Homo sapiens B2RB47 (AMP deaminase)

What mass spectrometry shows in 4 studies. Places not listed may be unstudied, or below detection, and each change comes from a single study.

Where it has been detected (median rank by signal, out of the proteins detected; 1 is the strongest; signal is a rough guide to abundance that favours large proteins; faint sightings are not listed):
- T24 cells  rank 1300 of 5700 (1 study)
- gingival fibroblasts (Homo sapiens with Human alphaherpesvirus 1)  rank 1300 of 5200 (1 study)
- T2 cells  rank 1800 of 4700 (1 study)
- AML cells  rank 3200 of 5700 (1 study)